== DPYSL5, Dihydropyrimidinase-related protein 5 in Macaca mulatta [F6XU97] ==

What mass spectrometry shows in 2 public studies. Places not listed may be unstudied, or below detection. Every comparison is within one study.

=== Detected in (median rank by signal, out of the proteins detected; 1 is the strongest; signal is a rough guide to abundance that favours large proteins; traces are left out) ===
• hypothalamus — no. 250 of 6100 (1 study)
• dorsolateral prefrontal cortex — no. 220 of 1100 (1 study)
• frontal pole — no. 510 of 6000 (1 study)
• hippocampus — no. 560 of 5800 (1 study)
• superior temporal gyrus — no. 630 of 6000 (1 study)
• supramarginal gyrus — no. 680 of 6200 (1 study)
• primary visual cortex — no. 310 of 1200 (1 study)
• entorhinal cortex — no. 360 of 1300 (1 study)
• pituitary gland — no. 1200 of 7200 (1 study)
• cecum — no. 4300 of 6500 (1 study)

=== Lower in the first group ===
• frontal pole of the brain of female rhesus macaques | elderly (23-27 years) vs juvenile (3 years) | 1.7-fold (n=4)